Title: Chit1 (Chitotriosidase-1) in Mus musculus [Q9D7Q1]

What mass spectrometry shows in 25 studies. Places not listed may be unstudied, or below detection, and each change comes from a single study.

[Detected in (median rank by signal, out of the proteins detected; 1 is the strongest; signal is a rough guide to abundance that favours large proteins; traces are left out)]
- paw skin  #720 of 6900 (2 studies, 670 to 780)
- saliva  #500 of 2700 (1 study)
- blood serum  #360 of 790 (2 studies, 230 to 480)
- urine  #490 of 1300 (2 studies, 290 to 680)
- blood plasma  #530 of 1000 (4 studies, 400 to 580)
- sperm  #1300 of 4200 (3 studies, 1000 to 2100)
- cerebrospinal fluid  #1000 of 1900 (1 study)
- bone marrow neutrophils  #2000 of 4100 (2 studies, 1200 to 2900)
- bone marrow  #4000 of 7600 (2 studies, 2000 to 6100)
- stomach  #4400 of 7700 (3 studies, 1900 to 4700)

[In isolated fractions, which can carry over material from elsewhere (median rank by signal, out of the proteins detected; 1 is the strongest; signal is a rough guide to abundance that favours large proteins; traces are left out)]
- dental epithelium, nucleus  #400 of 2000 (1 study)

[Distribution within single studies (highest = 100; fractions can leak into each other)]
- bone marrow 100, stomach 76, subcutaneous white adipose tissue 21, spleen 20
- paw skin 100

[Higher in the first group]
- neutrophil extracellular traps released by mouse bone marrow neutrophils | LPS vs unstimulated | 1.6x (n=3)
- activated CD8+ T cells isolated from spleen and lymph nodes of mice | D-alpha-hydroxybutyrate vs control | quantified only in DAHB (n=3)
- back skin of adult mice | imiquimod with vehicle gel vs vehicle gel only | 2.2x (n=6)
- 24 h urine collections from adult LRP2(fl/fl);apoE-Cre mice | proximal tubule megalin deletion vs Cre-negative control, before cardiac arrest and CPR | 5x (n=2)

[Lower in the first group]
- blood plasma of C57BL/6 (Black) mice | 5 days after Trypanosoma brucei brucei infection vs before infection, in control Black mice | 7.9x (n=4)
- blood plasma of haptoglobin-knockout mice | 5 days after Trypanosoma brucei brucei infection vs before infection, in haptoglobin-knockout mice | 4.9x (n=4)
- blood plasma of C57BL/6 (Black) mice | 12 days after Trypanosoma brucei brucei infection vs before infection, in control Black mice | 3.9x (n=3)
- blood plasma of haptoglobin-knockout mice | 12 days after Trypanosoma brucei brucei infection vs before infection, in haptoglobin-knockout mice | 2x (n=3)
- kidney of C57BL/6J mice | 4 weeks vs 1 week of age | quantified only in 1 week (n=10)

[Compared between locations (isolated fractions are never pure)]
- Mus musculus membranes | lung vs liver | 3.9x lower (n=3)